## Os03g0598900, Os03g0598900 protein in Oryza sativa

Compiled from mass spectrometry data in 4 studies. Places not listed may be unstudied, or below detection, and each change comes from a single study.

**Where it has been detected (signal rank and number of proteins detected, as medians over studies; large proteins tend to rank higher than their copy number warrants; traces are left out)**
shoot | rank 1700 of 4300 (1 study)
seedling | rank 1800 of 4200 (1 study)
shoot (Oryza sativa with Rhizoctonia solani) | rank 2000 of 4300 (1 study)
leaf | rank 4400 of 8200 (2 studies, 3200 to 5500)